## 23687432 – A kinase anchor protein in Aedes aegypti

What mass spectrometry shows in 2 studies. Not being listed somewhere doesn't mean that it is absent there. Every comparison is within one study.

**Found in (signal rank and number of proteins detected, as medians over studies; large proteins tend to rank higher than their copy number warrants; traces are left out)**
- testis (Aedes aegypti with Wolbachia pipientis)  #66 of 2400 (1 study)
- adult female  #190 of 450 (1 study)
- embryo (Aedes aegypti with Wolbachia pipientis)  #520 of 1000 (1 study)

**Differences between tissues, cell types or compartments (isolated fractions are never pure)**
- early embryo vs testis [Aedes aegypti]: 8.9x lower (n=3)